## Homo sapiens Cytochrome c (CYCS) (entries 1 to 259 of 1296)

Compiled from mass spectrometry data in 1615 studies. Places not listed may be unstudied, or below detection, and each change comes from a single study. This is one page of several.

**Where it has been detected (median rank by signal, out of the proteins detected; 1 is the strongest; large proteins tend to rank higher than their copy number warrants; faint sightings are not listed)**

• right ventricle myocardium | #17 of 2600 (1 study)
• interventricular septum | #30 of 5400 (1 study)
• QH cells | #38 of 3500 (1 study)
• myocardium | #39 of 2800 (1 study)
• imBMEP-A cells | #46 of 3500 (1 study)
• HCC1937 cells | #51 of 4100 (1 study)
• left ventricle | #59 of 5000 (5 studies, 10 to 110)
• left ventricle myocardium | #44 of 2700 (3 studies, 41 to 62)
• iPSC-derived dopaminergic neurons | #85 of 8800 (1 study)
• left atrium | #67 of 5300 (1 study)
• MDA-MB-415 cells | #59 of 4000 (1 study)
• LGG275 astrocytoma cells | #75 of 5300 (1 study)
• hippocampal graft (Homo sapiens with Mus musculus) | #90 of 7600 (1 study)
• pancreatic ductal adenocarcinoma xenograft (Homo sapiens with Mus musculus) | #56 of 2800 (1 study)
• jejunal enterocytes | #84 of 6200 (1 study)
• type 1 skeletal muscle fibers | #48 of 1900 (1 study)
• neurons | #91 of 5800 (1 study)
• right atrium | #89 of 5200 (2 studies, 66 to 110)
• type 2 skeletal muscle fibers | #54 of 1900 (1 study)
• jejunal mucosa | #100 of 6400 (1 study)
• SW1990 cells | #110 of 7000 (1 study)
• soleus muscle | #94 of 4700 (2 studies, 78 to 110)
• MKN45 cells | #69 of 2400 (1 study)
• ACH-3P cells | #73 of 2600 (1 study)
• heart | #71 of 2400 (6 studies, 40 to 460)
• glioma stem cells | #120 of 7000 (3 studies, 85 to 880)
• double-positive cells | #120 of 5800 (1 study)
• KM12C cells | #140 of 6800 (1 study)
• iPSC-derived midbrain dopaminergic neurons | #140 of 6800 (2 studies, 98 to 190)
• KM12SM cells | #140 of 6700 (1 study)
• epidermis of skin equivalent | #110 of 3700 (1 study)
• patient-derived glioblastoma cells | #120 of 4100 (1 study)
• stratum corneum | #110 of 3500 (1 study)
• heart left ventricle | #110 of 3100 (5 studies, 83 to 350)
• right atrial appendage | #120 of 3900 (1 study)
• sensorimotor cortex | #110 of 3200 (1 study)
• BJ fibroblasts | #96 of 2500 (1 study)
• RH36 cells | #130 of 4300 (1 study)
• cardiac organoids | #140 of 5200 (2 studies, 110 to 180)
• cerebral cortex | #160 of 5500 (5 studies, 140 to 230)
• middle temporal gyrus | #130 of 3200 (1 study)
• stem cell-derived cardiomyocyte aggregates | #150 of 4000 (1 study)
• skin tumor | #190 of 6500 (1 study)
• iPSC-derived cardiomyocytes | #190 of 6000 (7 studies, 92 to 730)
• OMM2.3 cells | #140 of 3300 (1 study)
• pluripotent stem cells | #180 of 5600 (1 study)
• amygdala | #100 of 1700 (1 study)
• anterior lens capsule | #180 of 5500 (1 study)
• microglia | #210 of 7200 (1 study)
• semen | #100 of 1800 (1 study)
• OVCAR-3 cells | #220 of 7300 (3 studies, 160 to 480)
• ChiPS4 cells | #160 of 3900 (1 study)
• HK-2 cells | #180 of 4600 (2 studies, 73 to 280)
• jejunal enteroids | #220 of 6700 (1 study)
• H1792 cells | #150 of 2900 (1 study)
• teratoma | #160 of 3400 (1 study)
• paraganglioma | #160 of 3500 (1 study)
• PeTa cells | #170 of 3700 (1 study)
• occipital artery | #180 of 4200 (1 study)
• seminal plasma | #79 of 780 (1 study)
• H4 neuroglioma cells | #170 of 3500 (1 study)
• WaGa cells (Homo sapiens with Merkel cell polyomavirus) | #190 of 4200 (1 study)
• H1944 cells | #150 of 2700 (1 study)
• intestinal organoid monolayers (Homo sapiens with microbial community) | #240 of 6300 (1 study)
• PC-3 cells | #240 of 6400 (9 studies, middle half 150 to 620)
• HD-MB03 cells | #200 of 4300 (2 studies, 79 to 330)
• DKFZ-BT66 cells | #240 of 5700 (1 study)
• NCI-H23 cells | #230 of 5400 (2 studies, 190 to 280)
• HSMM-C3 cells | #200 of 4100 (1 study)
• cardiac microtissue | #180 of 3300 (1 study)
• IMR-32 cells | #180 of 3200 (1 study)
• medulloblastoma tumor | #300 of 8300 (1 study)
• pancreatic cancer cells | #260 of 6300 (3 studies, 96 to 460)
• HEK293T cells (Homo sapiens with Severe acute respiratory syndrome coronavirus 2) | #240 of 5200 (1 study)
• OV231 cells | #280 of 7200 (1 study)
• pheochromocytoma cells | #200 of 3600 (1 study)
• NUGC-4 cells | #160 of 2300 (1 study)
• lymphoma cell lines | #320 of 9100 (1 study)
• hippocampus | #220 of 4100 (3 studies, 170 to 410)
• SK-BR-3 cells | #260 of 5600 (3 studies, 150 to 470)
• SK-N-BE(2) cells | #280 of 6600 (2 studies, 150 to 410)
• colon cancer cells | #270 of 6100 (1 study)
• bone marrow plasma cells | #250 of 4900 (2 studies, 58 to 430)
• Huh7 xenograft tumor (Homo sapiens with Mus musculus) | #230 of 4400 (1 study)
• glioblastoma tumor | #200 of 3100 (1 study)
• colon goblet cells | #290 of 6800 (1 study)
• 22Rv1 cells | #250 of 5100 (9 studies, middle half 200 to 810)
• HepaRG cells | #170 of 2200 (3 studies, 97 to 450)
• head and neck squamous cell carcinoma tumor | #340 of 9200 (1 study)
• Merkel cell carcinoma xenograft tumor (Homo sapiens with Mus musculus) | #370 of 11000 (1 study)
• JeKo-1 cells | #270 of 5500 (1 study)
• Calu-3 cells (Homo sapiens with Severe acute respiratory syndrome coronavirus 2) | #310 of 7400 (4 studies, 170 to 1200)
• frontal cortex | #220 of 3500 (6 studies, 27 to 680)
• MKL-1 cells (Homo sapiens with Merkel cell polyomavirus) | #230 of 3900 (1 study)
• RD cells | #320 of 7700 (2 studies, 180 to 470)
• SCC-25 cells | #210 of 3300 (1 study)
• telencephalic organoids | #280 of 5900 (1 study)
• MEG-01 cells | #320 of 7300 (2 studies, 150 to 480)
• skeletal muscle | #170 of 2100 (17 studies, middle half 130 to 210)
• PEO1 cells | #300 of 6300 (1 study)
• left atrial appendage | #180 of 2200 (1 study)
• intestinal epithelial cell monolayers | #280 of 5500 (1 study)
• limbal epithelial stem cells | #240 of 4100 (1 study)
• prostate tumor orthograft (Homo sapiens with Mus musculus) | #210 of 3000 (1 study)
• brain organoids (Homo sapiens with Oropouche virus) | #280 of 5200 (1 study)
• HPAC cells | #300 of 6100 (1 study)
• MM.1S cells | #300 of 5600 (8 studies, middle half 200 to 480)
• SU.86.86 cells | #360 of 7900 (1 study)
• H1299 cells | #350 of 7300 (3 studies, 230 to 510)
• dorsolateral prefrontal cortex | #220 of 2800 (1 study)
• Expi293F cells | #240 of 3400 (1 study)
• Huh7 cells (Homo sapiens with Poliovirus) | #180 of 1800 (1 study)
• diffuse intrinsic pontine glioma cells | #210 of 2600 (1 study)
• dentate gyrus | #290 of 4900 (1 study)
• colorectal tumor | #270 of 4000 (5 studies, 190 to 620)
• MOLM-13 cells | #320 of 5800 (3 studies, 320 to 1400)
• articular cartilage | #260 of 3800 (2 studies, 190 to 340)
• colorectal cancer organoids | #290 of 4600 (4 studies, 85 to 860)
• Huh7 cells (Homo sapiens with SARS coronavirus) | #350 of 6500 (1 study)
• brain | #280 of 4300 (6 studies, 110 to 490)
• enteroids | #340 of 6300 (1 study)
• blastocyst | #330 of 5800 (1 study)
• iPSC-derived astrocytes | #360 of 6800 (4 studies, 280 to 550)
• K562 cells | #340 of 6000 (22 studies, middle half 230 to 610)
• cultured adipocytes | #340 of 6000 (1 study)
• duodenum | #160 of 1300 (2 studies)
• memory T cells | #330 of 5500 (1 study)
• H460 cells | #310 of 4800 (2 studies, 200 to 420)
• U-87 MG cells | #380 of 7400 (3 studies, 140 to 930)
• A431 cells | #360 of 6200 (4 studies, 96 to 1100)
• BLM cells | #400 of 7700 (1 study)
• colorectal adenoma | #330 of 5200 (2 studies, 180 to 470)
• sperm | #260 of 3300 (8 studies, middle half 110 to 600)
• EBC-1 cells | #320 of 5000 (2 studies, 130 to 520)
• colon submucosa/wall | #250 of 3000 (1 study)
• OVSAHO cells | #330 of 5000 (1 study)
• A2780 cells | #360 of 6100 (4 studies, 330 to 890)
• SW480 cells | #370 of 6500 (9 studies, middle half 130 to 870)
• HSC-6 cells | #270 of 3200 (1 study)
• SF188 cells | #250 of 2800 (1 study)
• tumor interstitial fluid | #220 of 2200 (1 study)
• MelJuSo cells | #340 of 5000 (2 studies, 270 to 400)
• hematopoietic stem cells | #280 of 3500 (1 study)
• temporal artery | #310 of 4200 (1 study)
• 2102Ep cells | #270 of 3200 (1 study)
• 1411H cells | #220 of 2100 (1 study)
• colon mucosa | #300 of 3700 (4 studies, 210 to 790)
• MDA-MB-436 cells | #200 of 1600 (1 study)
• high-grade glioma | #280 of 3500 (2 studies, 250 to 320)
• rectal cancer | #310 of 4000 (1 study)
• A549-ACE2 cells (Homo sapiens with Severe acute respiratory syndrome-related coronavirus) | #370 of 5700 (1 study)
• embryonic stem cells | #410 of 7100 (6 studies, 190 to 2000)
• Panc 10.05 cells | #360 of 5500 (1 study)
• PNT1A cells | #360 of 5300 (1 study)
• HepAD38 cells | #320 of 4400 (1 study)
• prostate cancer organoids | #410 of 7100 (1 study)
• LNCaP cells | #350 of 5000 (8 studies, middle half 260 to 680)
• H1975 cells | #270 of 3000 (1 study)
• kidney cortex | #340 of 4600 (2 studies, 220 to 460)
• SK-MEL-2 cells | #400 of 6600 (1 study)
• Calu-3 cells | #430 of 7400 (2 studies, 240 to 620)
• AC16 cells | #410 of 6500 (2 studies, 310 to 510)
• SEM cells | #460 of 8100 (1 study)
• dermal lymphatic endothelial cells | #350 of 4600 (1 study)
• dermal interstitial fluid | #180 of 1300 (1 study)
• articular chondrocytes | #440 of 7200 (1 study)
• cultured cancer cells | #470 of 8300 (1 study)
• kidney | #270 of 2700 (10 studies, middle half 230 to 460)
• oral squamous cell carcinoma | #350 of 4600 (1 study)
• SK-MEL-28 cells | #440 of 7000 (2 studies, 310 to 560)
• endometrium | #330 of 4000 (1 study)
• upper respiratory tract swabs (Homo sapiens with Severe acute respiratory syndrome coronavirus 2) | #180 of 1200 (1 study)
• substantia nigra | #300 of 3200 (4 studies, 63 to 580)
• melanoma | #450 of 7300 (3 studies, 320 to 1000)
• VCaP cells | #420 of 6300 (2 studies, 200 to 640)
• SW480 and SW620 cells | #320 of 3700 (1 study)
• cerebellar cortex | #210 of 1500 (1 study)
• hepatocyte-like cells | #310 of 3300 (1 study)
• H4 cells | #380 of 5100 (1 study)
• Panc-1 cells | #400 of 5600 (8 studies, middle half 220 to 650)
• pancreatic cancer cell lines | #320 of 3500 (1 study)
• prostate cancer cells | #360 of 4500 (4 studies, 220 to 610)
• medulloblastoma | #470 of 7700 (2 studies, 280 to 670)
• BT-474 cells | #420 of 5800 (4 studies, 190 to 820)
• ovarian tumor | #470 of 7300 (3 studies, 140 to 700)
• HMEC-1 cells | #320 of 3300 (1 study)
• CuFi-5 cells | #330 of 3700 (1 study)
• endothelial colony forming cells | #510 of 8300 (1 study)
• triple-negative breast cancer cells | #270 of 2300 (1 study)
• HEK293A cells | #370 of 4400 (1 study)
• A375 cells | #420 of 5600 (16 studies, middle half 270 to 670)
• SK-N-SH cells (Homo sapiens with Japanese encephalitis virus) | #320 of 3200 (1 study)
• primary hepatocytes | #400 of 4900 (3 studies, 170 to 520)
• germinal vesicle oocytes | #440 of 6000 (1 study)
• Huh-7 Lunet cells | #300 of 2700 (1 study)
• umbilical vein endothelial cells | #420 of 5400 (5 studies, 260 to 620)
• Flp-In T-REx 293 cells | #520 of 8300 (1 study)
• cancer-associated fibroblasts | #470 of 6700 (2 studies, 430 to 520)
• nasal epithelium ALI culture | #380 of 4300 (1 study)
• HAP1 cells | #480 of 7000 (12 studies, middle half 280 to 1100)
• cortical plate | #290 of 2600 (1 study)
• pancreatic stellate cells | #300 of 2600 (2 studies, 250 to 340)
• SK-N-SH cells | #330 of 3300 (1 study)
• DAOY cells | #450 of 5900 (2 studies, 210 to 680)
• intermediate monocytes | #370 of 4100 (1 study)
• OV81.2 cells | #500 of 7200 (1 study)
• amniotic fluid cells | #300 of 2700 (1 study)
• chorionic villus | #150 of 680 (1 study)
• Purkinje cells | #340 of 3400 (1 study)
• liver sinusoidal endothelial cells | #480 of 6800 (1 study)
• T47D cells | #380 of 4300 (8 studies, middle half 320 to 600)
• LM3 cells | #430 of 5300 (1 study)
• lung microvascular endothelial cells | #400 of 4600 (1 study)
• nasal epithelium ALI culture (Homo sapiens with Severe acute respiratory syndrome coronavirus 2) | #390 of 4300 (1 study)
• SK-HEP-1 cells | #360 of 3600 (1 study)
• iPSC-derived microglia | #420 of 4800 (4 studies, 270 to 1300)
• LS180 cells | #630 of 11000 (1 study)
• blood platelets | #310 of 2600 (4 studies, 240 to 350)
• EA.hy926 cells | #540 of 7900 (2 studies)
• RCC4 cells | #490 of 6300 (1 study)
• AGS cells | #450 of 5300 (3 studies, 410 to 640)
• HT-1080 cells | #440 of 5000 (5 studies, 180 to 870)
• SK-N-SH cells (Homo sapiens with West Nile virus) | #350 of 3200 (1 study)
• KM12 cells | #460 of 5500 (2 studies, 230 to 680)
• Huh7 cells | #510 of 6900 (13 studies, middle half 450 to 760)
• gastric cancer cell lines | #540 of 7500 (1 study)
• BEAS-2B cells | #310 of 2500 (3 studies, 200 to 470)
• premotor cortex | #380 of 3700 (1 study)
• skeletal muscle fibers | #290 of 2200 (7 studies, 40 to 740)
• air-liquid interface bronchial epithelial cultures (Homo sapiens with Rhinovirus C) | #270 of 1900 (1 study)
• MV4-11 cells | #500 of 6300 (6 studies, 170 to 1200)
• thyroid | #280 of 2000 (2 studies, 230 to 330)
• iPSC-derived neurons | #510 of 6800 (6 studies, 280 to 1400)
• MIA PaCa-2 cells | #450 of 5100 (11 studies, middle half 250 to 880)
• N/TERT keratinocytes | #430 of 4700 (1 study)
• cerebral organoids | #460 of 5400 (9 studies, middle half 420 to 1100)
• KCNR cells | #590 of 8700 (1 study)
• DKFZ-BT40 cells | #480 of 5600 (1 study)
• gingival epithelial cells | #210 of 1100 (1 study)
• brainstem | #400 of 4000 (1 study)
• VL-17A cells | #500 of 6100 (1 study)
• HUVEC | #500 of 6000 (7 studies, 250 to 810)
• vagina (microbial community with Homo sapiens) | #150 of 520 (1 study)
• Ramos cells | #440 of 4500 (5 studies, 180 to 520)
• SW620 cells | #460 of 5000 (6 studies, 160 to 1100)
• HFFF-TERT fibroblasts (Homo sapiens with human cytomegalovirus) | #500 of 5800 (1 study)
• HEK293T cells | #470 of 5100 (48 studies, middle half 260 to 760)
• K029A cells | #540 of 6600 (1 study)
• colon | #350 of 2700 (9 studies, middle half 170 to 670)
• A431/CCKBR cells | #390 of 3500 (1 study)
• SK-MEL-147 cells | #590 of 8000 (1 study)
• HFE145 cells | #320 of 2400 (1 study)
• NCI-H292 cells | #300 of 2000 (1 study)
• monocyte-derived macrophages | #480 of 5000 (8 studies, middle half 350 to 760)
• H292 cells | #280 of 1700 (1 study)
• choroid plexus organoids | #540 of 6300 (1 study)
• 2-cell embryo | #530 of 6100 (1 study)
• BT40 cells | #460 of 4600 (1 study)
• iPSC-derived macrophages | #460 of 4500 (4 studies, 270 to 510)